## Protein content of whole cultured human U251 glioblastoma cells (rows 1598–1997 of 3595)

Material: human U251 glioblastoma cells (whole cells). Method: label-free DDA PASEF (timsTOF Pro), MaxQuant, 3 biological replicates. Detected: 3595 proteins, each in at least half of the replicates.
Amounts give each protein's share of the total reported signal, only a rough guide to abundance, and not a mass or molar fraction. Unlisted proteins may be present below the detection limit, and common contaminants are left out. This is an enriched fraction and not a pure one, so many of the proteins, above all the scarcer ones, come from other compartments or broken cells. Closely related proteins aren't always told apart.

gene	description	share (ppm)	seen_in
CDC5L	Cell division cycle 5-like protein	55	3/3
DCBLD2	Discoidin, CUB and LCCL domain-containing protein 2	55	3/3
LARP1	La-related protein 1	55	3/3
SKIC2	Superkiller complex protein 2	55	3/3
SLK	STE20-like serine/threonine-protein kinase	55	3/3
FKBP15	FK506-binding protein 15	55	3/3
U2AF1/U2AF1L4	Splicing factor U2AF 35 kDa subunit	55	3/3
TIMM13	Mitochondrial import inner membrane translocase subunit Tim13	55	3/3
SLC12A9	Solute carrier family 12 member 9	55	3/3
RAE1	mRNA export factor RAE1	54	3/3
GOLM2	Protein GOLM2	54	3/3
GNPDA1	Glucosamine-6-phosphate deaminase 1	54	3/3
PELP1	Proline-, glutamic acid- and leucine-rich protein 1	54	3/3
FIP1L1	Pre-mRNA 3'-end-processing factor FIP1	54	3/3
CDH11	Cadherin-11	54	3/3
GLRX5	Glutaredoxin-related protein 5, mitochondrial	54	3/3
NDUFA5	NADH dehydrogenase [ubiquinone] 1 alpha subcomplex subunit 5	54	3/3
DNASE2	Deoxyribonuclease-2-alpha	54	3/3
BZW2	eIF5-mimic protein 1	54	3/3
UBXN4	UBX domain-containing protein 4	54	2/3
ADAM9	Disintegrin and metalloproteinase domain-containing protein 9	54	3/3
ATP11C	Phospholipid-transporting ATPase IG	54	3/3
ACOT9	Acyl-coenzyme A thioesterase 9, mitochondrial	53	3/3
TAF15	TATA-binding protein-associated factor 2N	53	3/3
ROCK2	Rho-associated protein kinase 2	53	3/3
LSM12	Protein LSM12	53	3/3
VPS13C	Intermembrane lipid transfer protein VPS13C	53	3/3
SPATS2L	SPATS2-like protein	53	3/3
YBX3	Y-box-binding protein 3	53	3/3
GBF1	Golgi-specific brefeldin A-resistance guanine nucleotide exchange factor 1	53	3/3
BLVRB	Flavin reductase (NADPH)	53	3/3
DOCK7	Dedicator of cytokinesis protein 7	53	3/3
ATP6V1E1	V-type proton ATPase subunit E 1	53	3/3
PTMS	Parathymosin	53	3/3
SCD	Stearoyl-CoA desaturase	53	3/3
TIMM9	Mitochondrial import inner membrane translocase subunit Tim9	53	3/3
PSMB7	Proteasome subunit beta type-7	53	3/3
SART1	U4/U6.U5 tri-snRNP-associated protein 1	52	3/3
FKBP3	Peptidyl-prolyl cis-trans isomerase FKBP3	52	3/3
TNPO3	Transportin-3	52	3/3
PLRG1	Pleiotropic regulator 1	52	3/3
NECTIN2	Nectin-2	52	3/3
CARHSP1	Calcium-regulated heat-stable protein 1	52	3/3
UAP1L1	UDP-N-acetylhexosamine pyrophosphorylase-like protein 1	52	3/3
CELF1	CUGBP Elav-like family member 1	52	3/3
SEC63	Translocation protein SEC63 homolog	52	3/3
IL13RA2	Interleukin-13 receptor subunit alpha-2	52	3/3
ENO2	Gamma-enolase	52	3/3
NAA10	N-alpha-acetyltransferase 10	52	3/3
TCERG1	Transcription elongation regulator 1	52	3/3
GIGYF2	GRB10-interacting GYF protein 2	52	3/3
MRPL4	Large ribosomal subunit protein uL4m	51	3/3
NT5E	5'-nucleotidase	51	3/3
NAGK	N-acetyl-D-glucosamine kinase	51	3/3
RDH11	Retinol dehydrogenase 11	51	3/3
COPS3	COP9 signalosome complex subunit 3	51	3/3
PSMB2	Proteasome subunit beta type-2	51	3/3
TMEM109	Voltage-gated monoatomic cation channel TMEM109	51	2/3
RFC2	Replication factor C subunit 2	51	3/3
IGBP1	Immunoglobulin-binding protein 1	51	3/3
SPC24	Kinetochore protein Spc24	51	3/3
PRPSAP2	Phosphoribosyl pyrophosphate synthase-associated protein 2	51	3/3
GTF2F1	General transcription factor IIF subunit 1	51	3/3
STRN	Striatin	51	3/3
TIPRL	TIP41-like protein	51	3/3
MRPS7	Small ribosomal subunit protein uS7m	51	3/3
TSG101	Tumor susceptibility gene 101 protein	51	3/3
SPART	Spartin	51	3/3
EIF2B4	Translation initiation factor eIF2B subunit delta	51	3/3
TOLLIP	Toll-interacting protein	51	3/3
SART3	Spliceosome associated factor 3, U4/U6 recycling protein	51	3/3
ANP32B	Acidic leucine-rich nuclear phosphoprotein 32 family member B	50	3/3
KIRREL1	Kin of IRRE-like protein 1	50	3/3
RABGAP1	Rab GTPase-activating protein 1	50	3/3
PRAF2	PRA1 family protein 2	50	3/3
COX7A2	Cytochrome c oxidase subunit 7A2, mitochondrial	50	2/3
BCAS2	Pre-mRNA-splicing factor SPF27	50	3/3
RUFY1	RUN and FYVE domain-containing protein 1	50	3/3
EXOC4	Exocyst complex component 4	50	3/3
SPTLC1	Serine palmitoyltransferase 1	50	3/3
ANP32E	Acidic leucine-rich nuclear phosphoprotein 32 family member E	50	3/3
KATNB1	Katanin p80 WD40 repeat-containing subunit B1	50	3/3
ATP6V1H	V-type proton ATPase subunit H	50	3/3
SEH1L	Nucleoporin SEH1	50	3/3
AP3M1	AP-3 complex subunit mu-1	49	3/3
IST1	IST1 homolog	49	3/3
EFHD1	EF-hand domain-containing protein D1	49	3/3
DDX42	ATP-dependent RNA helicase DDX42	49	3/3
PI4K2A	Phosphatidylinositol 4-kinase type 2-alpha	49	3/3
INF2	Inverted formin-2	49	3/3
NUFIP2	FMR1-interacting protein NUFIP2	49	3/3
VAMP7	Vesicle-associated membrane protein 7	49	3/3
VCAN	Versican core protein	49	3/3
FNDC3B	Fibronectin type III domain-containing protein 3B	49	3/3
ACOX1	Peroxisomal acyl-coenzyme A oxidase 1	49	3/3
PCYT2	Ethanolamine-phosphate cytidylyltransferase	49	3/3
RAB4A	Ras-related protein Rab-4A	49	3/3
EIF4A2	Eukaryotic initiation factor 4A-II	49	3/3
CD2BP2	CD2 antigen cytoplasmic tail-binding protein 2	49	3/3
HAT1	Histone acetyltransferase type B catalytic subunit	49	3/3
ADSS2	Adenylosuccinate synthetase isozyme 2	49	3/3
CD63	CD63 antigen	49	2/3
CLIP2	CAP-Gly domain-containing linker protein 2	49	3/3
U2SURP	U2 snRNP-associated SURP motif-containing protein	49	3/3
EML4	Echinoderm microtubule-associated protein-like 4	49	3/3
GPS1	COP9 signalosome complex subunit 1	49	3/3
MCCC1	Methylcrotonoyl-CoA carboxylase subunit alpha, mitochondrial	49	3/3
WASHC2A/WASHC2C	WASH complex subunit 2A	49	3/3
CD58	Lymphocyte function-associated antigen 3	48	3/3
CBX5	Chromobox protein homolog 5	48	3/3
ARFIP1	Arfaptin-1	48	3/3
COPS5	COP9 signalosome complex subunit 5	48	3/3
GYG1	Glycogenin-1	48	3/3
NCSTN	Nicastrin	48	3/3
DDRGK1	DDRGK domain-containing protein 1	48	3/3
COPS6	COP9 signalosome complex subunit 6	48	3/3
PPP4C	Serine/threonine-protein phosphatase 4 catalytic subunit	48	3/3
BOP1	Ribosome biogenesis protein BOP1	48	3/3
SYNE1	Nesprin-1	48	3/3
ECPAS	Proteasome adapter and scaffold protein ECM29	48	3/3
CCDC124	Coiled-coil domain-containing protein 124	48	3/3
NOTCH2	Neurogenic locus notch homolog protein 2	47	3/3
KPNA3	Importin subunit alpha-4	47	3/3
CDC42EP1	Cdc42 effector protein 1	47	3/3
KLC2	Kinesin light chain 2	47	3/3
ALDH5A1	Succinate-semialdehyde dehydrogenase, mitochondrial	47	3/3
USP10	Ubiquitin carboxyl-terminal hydrolase 10	47	3/3
MYADM	Myeloid-associated differentiation marker	47	3/3
ZNF326	DBIRD complex subunit ZNF326	47	3/3
GMPPB	Mannose-1-phosphate guanylyltransferase catalytic subunit beta	47	3/3
PDLIM5	PDZ and LIM domain protein 5	47	3/3
NECAP2	Adaptin ear-binding coat-associated protein 2	47	3/3
NCAPG	Condensin complex subunit 3	47	3/3
EXOSC5	Exosome complex component RRP46	47	3/3
TACC1	Transforming acidic coiled-coil-containing protein 1	47	3/3
PALM2AKAP2	PALM2-AKAP2 fusion protein	47	3/3
CYB5A	Cytochrome b5	47	3/3
PMPCA	Mitochondrial-processing peptidase subunit alpha	47	3/3
ERAP2	Endoplasmic reticulum aminopeptidase 2	46	3/3
CADM1	Cell adhesion molecule 1	46	3/3
SAMM50	Sorting and assembly machinery component 50 homolog	46	3/3
RPA2	Replication protein A 32 kDa subunit	46	3/3
TJP1	Tight junction protein 1	46	3/3
MIEN1	Migration and invasion enhancer 1	46	2/3
ANLN	Anillin	46	3/3
TMEM59	Transmembrane protein 59	46	3/3
SLC35B2	Adenosine 3'-phospho 5'-phosphosulfate transporter 1	46	3/3
PFDN5	Prefoldin subunit 5	46	3/3
PVR	Poliovirus receptor	46	3/3
RAD21	Double-strand-break repair protein rad21 homolog	46	3/3
MET	Hepatocyte growth factor receptor	46	3/3
MRPL50	Large ribosomal subunit protein mL50	46	3/3
NIPSNAP3A	Protein NipSnap homolog 3A	46	3/3
PNPT1	Polyribonucleotide nucleotidyltransferase 1, mitochondrial	46	3/3
NDUFS8	NADH dehydrogenase [ubiquinone] iron-sulfur protein 8, mitochondrial	46	3/3
HEXIM1	Protein HEXIM1	46	3/3
UBXN1	UBX domain-containing protein 1	45	3/3
PDP1	[Pyruvate dehydrogenase [acetyl-transferring]]-phosphatase 1, mitochondrial	45	3/3
GSTM2	Glutathione S-transferase Mu 2	45	3/3
EPDR1	Mammalian ependymin-related protein 1	45	3/3
NBN	Nibrin	45	3/3
IKBIP	Inhibitor of nuclear factor kappa-B kinase-interacting protein	45	2/3
KIAA0319L	Dyslexia-associated protein KIAA0319-like protein	45	3/3
PURB	Transcriptional regulator protein Pur-beta	45	3/3
POLR2C	DNA-directed RNA polymerase II subunit RPB3	45	3/3
FER	Tyrosine-protein kinase Fer	45	2/3
RACGAP1	Rac GTPase-activating protein 1	45	3/3
GNA13	Guanine nucleotide-binding protein subunit alpha-13	45	3/3
PRPS1/PRPS1L1	Ribose-phosphate pyrophosphokinase 1	45	3/3
NAXE	NAD(P)H-hydrate epimerase	45	3/3
KIFBP	KIF-binding protein	45	3/3
BCAR1	Breast cancer anti-estrogen resistance protein 1	45	3/3
DDX18	ATP-dependent RNA helicase DDX18	45	2/3
RHOT1	Mitochondrial Rho GTPase 1	45	3/3
MRE11	Double-strand break repair protein MRE11	45	3/3
MSH2	DNA mismatch repair protein Msh2	45	3/3
ECE1	Endothelin-converting enzyme 1	45	3/3
NUP85	Nuclear pore complex protein Nup85	45	3/3
AGTRAP	Type-1 angiotensin II receptor-associated protein	44	3/3
STAM2	Signal transducing adapter molecule 2	44	3/3
TLN2	Talin-2	44	3/3
PGM3	Phosphoacetylglucosamine mutase	44	3/3
YAP1	Transcriptional coactivator YAP1	44	3/3
PTPRJ	Receptor-type tyrosine-protein phosphatase eta	44	3/3
RABEP1	Rab GTPase-binding effector protein 1	44	3/3
SHCBP1	SHC SH2 domain-binding protein 1	44	3/3
SCFD1	Sec1 family domain-containing protein 1	44	3/3
NDUFAF2	NADH dehydrogenase [ubiquinone] 1 alpha subcomplex assembly factor 2	44	3/3
GEMIN5	Gem-associated protein 5	44	3/3
SDF2	Stromal cell-derived factor 2	44	3/3
FAH	Fumarylacetoacetase	44	3/3
OGT	UDP-N-acetylglucosamine--peptide N-acetylglucosaminyltransferase 110 kDa subunit	44	3/3
NUP50	Nuclear pore complex protein Nup50	44	3/3
GFRA1	GDNF family receptor alpha-1	44	3/3
PRCP	Lysosomal Pro-X carboxypeptidase	43	3/3
SRPRA	Signal recognition particle receptor subunit alpha	43	3/3
MT1X/MT2A/MT1G/…	Metallothionein-1X	43	3/3
SNX12	Sorting nexin-12	43	3/3
CDH13	Cadherin-13	43	3/3
SEC11A	Signal peptidase complex catalytic subunit SEC11A	43	3/3
SIRPA/SIRPB1	Tyrosine-protein phosphatase non-receptor type substrate 1	43	3/3
AKAP8	A-kinase anchor protein 8	43	3/3
MRPL44	Large ribosomal subunit protein mL44	43	3/3
MRTO4	mRNA turnover protein 4 homolog	43	3/3
NFU1	NFU1 iron-sulfur cluster scaffold homolog, mitochondrial	43	3/3
NUP153	Nuclear pore complex protein Nup153	43	3/3
UBA3	NEDD8-activating enzyme E1 catalytic subunit	43	3/3
CLCN3	H(+)/Cl(-) exchange transporter 3	43	2/3
GPX8	Probable glutathione peroxidase 8	43	3/3
ATP2B1	Plasma membrane calcium-transporting ATPase 1	43	3/3
TMEM106B	Transmembrane protein 106B	43	3/3
CHIC2	Cysteine-rich hydrophobic domain-containing protein 2	43	3/3
NUP160	Nuclear pore complex protein Nup160	43	3/3
MYO6	Unconventional myosin-VI	42	3/3
TMT1A	Thiol S-methyltransferase TMT1A	42	3/3
BICD2	Protein bicaudal D homolog 2	42	3/3
EMC2	ER membrane protein complex subunit 2	42	3/3
FKBP10	Peptidyl-prolyl cis-trans isomerase FKBP10	42	3/3
AAAS	Aladin	42	3/3
EXOSC6	Exosome complex component MTR3	42	3/3
NDUFS5	NADH dehydrogenase [ubiquinone] iron-sulfur protein 5	42	3/3
GULP1	PTB domain-containing engulfment adapter protein 1	42	3/3
ELMO1	Engulfment and cell motility protein 1	42	3/3
SEC16A	Protein transport protein Sec16A	41	3/3
PBXIP1	Pre-B-cell leukemia transcription factor-interacting protein 1	41	3/3
CTBP2	C-terminal-binding protein 2	41	3/3
SEC23IP	SEC23-interacting protein	41	3/3
ITGB3	Integrin beta-3	41	3/3
ERLEC1	Endoplasmic reticulum lectin 1	41	3/3
NUDT1	Oxidized purine nucleoside triphosphate hydrolase	41	3/3
XPNPEP1	Xaa-Pro aminopeptidase 1	41	3/3
CTSC	Dipeptidyl peptidase 1	41	3/3
ARHGEF18	Rho guanine nucleotide exchange factor 18	41	3/3
RRM1	Ribonucleoside-diphosphate reductase large subunit	41	3/3
MRPL45	Large ribosomal subunit protein mL45	41	3/3
PDE12	2',5'-phosphodiesterase 12	41	3/3
UFM1	Ubiquitin-fold modifier 1	41	2/3
TTLL12	Tubulin--tyrosine ligase-like protein 12	41	3/3
RAB34	Ras-related protein Rab-34	41	3/3
RDH10	Retinol dehydrogenase 10	41	3/3
ADK	Adenosine kinase	41	3/3
ZFR	Zinc finger RNA-binding protein	41	3/3
PPIC	Peptidyl-prolyl cis-trans isomerase C	41	3/3
PPP1R8	Nuclear inhibitor of protein phosphatase 1	41	3/3
ARL1	ADP-ribosylation factor-like protein 1	41	3/3
FGF2	Fibroblast growth factor 2	41	3/3
HMGA1	High mobility group protein HMG-I/HMG-Y	41	2/3
AGK	Acylglycerol kinase, mitochondrial	41	3/3
MRPS23	Small ribosomal subunit protein mS23	41	3/3
OXSR1	Serine/threonine-protein kinase OSR1	41	3/3
NSDHL	Sterol-4-alpha-carboxylate 3-dehydrogenase, decarboxylating	41	3/3
GALK1	Galactokinase	41	3/3
ACOT13	Acyl-coenzyme A thioesterase 13	40	3/3
PPFIA1	Liprin-alpha-1	40	3/3
PDLIM2	PDZ and LIM domain protein 2	40	3/3
GMFB	Glia maturation factor beta	40	3/3
RAB22A	Ras-related protein Rab-22A	40	3/3
ELP1	Elongator complex protein 1	40	3/3
HSPBP1	Hsp70-binding protein 1	40	3/3
TIMP2	Metalloproteinase inhibitor 2	40	3/3
IRGQ	Immunity-related GTPase family Q protein	40	3/3
CUL1	Cullin-1	40	3/3
DAP3	Small ribosomal subunit protein mS29	40	3/3
PPP1R14B	Protein phosphatase 1 regulatory subunit 14B	40	3/3
DNAJC11	DnaJ homolog subfamily C member 11	40	3/3
AKR1D1	Aldo-keto reductase family 1 member D1	40	3/3
COA3	Cytochrome c oxidase assembly factor 3 homolog, mitochondrial	40	3/3
ILKAP	Integrin-linked kinase-associated serine/threonine phosphatase 2C	40	3/3
MPZL1	Myelin protein zero-like protein 1	40	3/3
SMARCE1	SWI/SNF-related matrix-associated actin-dependent regulator of chromatin subfamily E member 1	40	3/3
EXOSC2	Exosome complex component RRP4	40	3/3
NUP37	Nucleoporin Nup37	40	3/3
RECQL	ATP-dependent DNA helicase Q1	40	3/3
PPIL4	Peptidyl-prolyl cis-trans isomerase-like 4	40	3/3
PPME1	Protein phosphatase methylesterase 1	40	3/3
ZNF207	BUB3-interacting and GLEBS motif-containing protein ZNF207	40	3/3
NDRG3	Protein NDRG3	40	3/3
SRP54	Signal recognition particle subunit SRP54	40	3/3
IMPDH1	Inosine-5'-monophosphate dehydrogenase 1	40	3/3
UBE2V2	Ubiquitin-conjugating enzyme E2 variant 2	40	2/3
FSTL1	Follistatin-related protein 1	40	3/3
CAP2	Adenylyl cyclase-associated protein 2	40	3/3
NDUFC2/NDUFC2-KCTD14	NADH dehydrogenase [ubiquinone] 1 subunit C2	40	3/3
SHC1	SHC-transforming protein 1	40	3/3
GNAQ	Guanine nucleotide-binding protein G(q) subunit alpha	40	3/3
LOXL2	Lysyl oxidase homolog 2	40	3/3
NBR1	Next to BRCA1 gene 1 protein	39	3/3
SNRPA1	U2 small nuclear ribonucleoprotein A'	39	3/3
MIA3	Transport and Golgi organization protein 1 homolog	39	3/3
ADSL	Adenylosuccinate lyase	39	3/3
PITHD1	PITH domain-containing protein 1	39	3/3
TK1	Thymidine kinase, cytosolic	39	3/3
SMAD3	Mothers against decapentaplegic homolog 3	39	3/3
SRRM1	Serine/arginine repetitive matrix protein 1	39	3/3
PTGES2	Prostaglandin E synthase 2	39	3/3
TMEM70	Transmembrane protein 70, mitochondrial	39	3/3
GCC2	GRIP and coiled-coil domain-containing protein 2	39	3/3
PGM2L1	Glucose 1,6-bisphosphate synthase	39	3/3
ARMC1	Armadillo repeat-containing protein 1	39	3/3
MRPL39	Large ribosomal subunit protein mL39	39	3/3
MRPL21	Large ribosomal subunit protein bL21m	39	3/3
SH3KBP1	SH3 domain-containing kinase-binding protein 1	39	3/3
PCDHGC3	Protocadherin gamma-C3	39	3/3
MFN2	Mitofusin-2	39	3/3
TMEM214	Transmembrane protein 214	39	3/3
RPA3	Replication protein A 14 kDa subunit	39	3/3
MYCBP	c-Myc-binding protein	39	3/3
EPHB3	Ephrin type-B receptor 3	39	3/3
POLR2H	DNA-directed RNA polymerases I, II, and III subunit RPABC3	39	3/3
ADD2	Beta-adducin	39	3/3
COQ9	Ubiquinone biosynthesis protein COQ9, mitochondrial	39	3/3
DNAJC3	DnaJ homolog subfamily C member 3	39	3/3
NIPBL	Nipped-B-like protein	39	3/3
NDUFA12	NADH dehydrogenase [ubiquinone] 1 alpha subcomplex subunit 12	39	3/3
PRMT5	Protein arginine N-methyltransferase 5	39	3/3
TTYH3	Protein tweety homolog 3	39	3/3
RMDN3	Regulator of microtubule dynamics protein 3	38	3/3
ECI1	Enoyl-CoA delta isomerase 1, mitochondrial	38	3/3
NCKAP1	Nck-associated protein 1	38	3/3
SCO1	Protein SCO1 homolog, mitochondrial	38	3/3
HNRNPH2	Heterogeneous nuclear ribonucleoprotein H2	38	3/3
DYNLT3	Dynein light chain Tctex-type 3	38	3/3
CDK11B/CDK11A	Cyclin-dependent kinase 11B	38	3/3
ATG3	Ubiquitin-like-conjugating enzyme ATG3	38	3/3
TM9SF4	Transmembrane 9 superfamily member 4	38	3/3
ATAD1	Outer mitochondrial transmembrane helix translocase	38	3/3
UROD	Uroporphyrinogen decarboxylase	38	3/3
SPCS2	Signal peptidase complex subunit 2	38	3/3
STT3B	Dolichyl-diphosphooligosaccharide--protein glycosyltransferase subunit STT3B	38	3/3
DNAJC13	DnaJ homolog subfamily C member 13	38	3/3
RSU1	Ras suppressor protein 1	38	3/3
AK1	Adenylate kinase isoenzyme 1	38	3/3
NUDCD1	NudC domain-containing protein 1	38	3/3
PMVK	Phosphomevalonate kinase	38	3/3
ATP5F1EP2/ATP5F1E	ATP synthase subunit epsilon-like protein, mitochondrial	38	2/3
SEPHS1	Selenide, water dikinase 1	38	3/3
PDLIM7	PDZ and LIM domain protein 7	38	3/3
ZC3H14	Zinc finger CCCH domain-containing protein 14	38	3/3
ATP5MF	ATP synthase F(0) complex subunit f, mitochondrial	38	3/3
LNPK	Endoplasmic reticulum junction formation protein lunapark	38	3/3
MAPRE3	Microtubule-associated protein RP/EB family member 3	38	3/3
GRIPAP1	GRIP1-associated protein 1	38	3/3
BAIAP2	BAR/IMD domain-containing adapter protein 2	38	3/3
SCYL1	N-terminal kinase-like protein	38	3/3
MXRA7	Matrix-remodeling-associated protein 7	37	3/3
IGF2BP3	Insulin-like growth factor 2 mRNA-binding protein 3	37	3/3
SMARCA5	SWI/SNF-related matrix-associated actin-dependent regulator of chromatin subfamily A member 5	37	3/3
LRRFIP2	Leucine-rich repeat flightless-interacting protein 2	37	3/3
TMEM11	Transmembrane protein 11, mitochondrial	37	3/3
ATP13A1	Endoplasmic reticulum transmembrane helix translocase	37	3/3
STIM1	Stromal interaction molecule 1	37	3/3
RPS6KA3	Ribosomal protein S6 kinase alpha-3	37	3/3
LAMTOR3	Ragulator complex protein LAMTOR3	37	3/3
RER1	Protein RER1	37	3/3
HEXA	Beta-hexosaminidase subunit alpha	37	3/3
WDR5	WD repeat-containing protein 5	37	3/3
MT-ATP6	ATP synthase F(0) complex subunit a	37	3/3
BCCIP	BRCA2 and CDKN1A-interacting protein	37	3/3
SCAF4	SR-related and CTD-associated factor 4	37	3/3
UFC1	Ubiquitin-fold modifier-conjugating enzyme 1	37	3/3
P3H2	Prolyl 3-hydroxylase 2	37	3/3
NDUFA9	NADH dehydrogenase [ubiquinone] 1 alpha subcomplex subunit 9, mitochondrial	37	3/3
CFAP20	Cilia- and flagella-associated protein 20	37	3/3
UBE3C	Ubiquitin-protein ligase E3C	37	3/3
AAK1	AP2-associated protein kinase 1	37	3/3
TRIM47	E3 ubiquitin-protein ligase TRIM47	37	3/3
OXCT1	Succinyl-CoA:3-ketoacid coenzyme A transferase 1, mitochondrial	37	3/3
EXOSC4	Exosome complex component RRP41	37	3/3
GYS1	Glycogen [starch] synthase, muscle	37	3/3
PPFIBP1	Liprin-beta-1	37	3/3
GIT1	ARF GTPase-activating protein GIT1	37	3/3
PRKCA	Protein kinase C alpha type	36	3/3
PCBD1	Pterin-4-alpha-carbinolamine dehydratase	36	3/3
CD99L2	CD99 antigen-like protein 2	36	3/3
TMF1	TATA element modulatory factor	36	3/3
SYNPO	Synaptopodin	36	3/3
RNPS1	RNA-binding protein with serine-rich domain 1	36	3/3
ITPRID2	Protein ITPRID2	36	3/3
POLR2A	DNA-directed RNA polymerase II subunit RPB1	36	3/3
ERAP1	Endoplasmic reticulum aminopeptidase 1	36	3/3
CPSF3	Cleavage and polyadenylation specificity factor subunit 3	36	3/3
PLD3	5'-3' exonuclease PLD3	36	3/3
YTHDF3	YTH domain-containing family protein 3	36	3/3
RBM10	RNA-binding protein 10	36	3/3
CCDC43	Coiled-coil domain-containing protein 43	36	3/3
SPR	Sepiapterin reductase	36	3/3
THOC2	THO complex subunit 2	36	2/3
SRXN1	Sulfiredoxin-1	36	3/3
NXF1	Nuclear RNA export factor 1	36	3/3
NCAM1	Neural cell adhesion molecule 1	36	3/3
RCC1L	RCC1-like G exchanging factor-like protein	36	3/3
COL1A2	Collagen alpha-2(I) chain	36	3/3
PPP6C	Serine/threonine-protein phosphatase 6 catalytic subunit	36	3/3
TRAPPC3	Trafficking protein particle complex subunit 3	36	3/3
SMAP	Small acidic protein	36	3/3
POFUT1	GDP-fucose protein O-fucosyltransferase 1	36	3/3
GGCT	Gamma-glutamylcyclotransferase	36	3/3
MYG1	MYG1 exonuclease	36	3/3
MYO1E	Unconventional myosin-Ie	36	3/3
PIGS	GPI-anchor transamidase component PIGS	35	3/3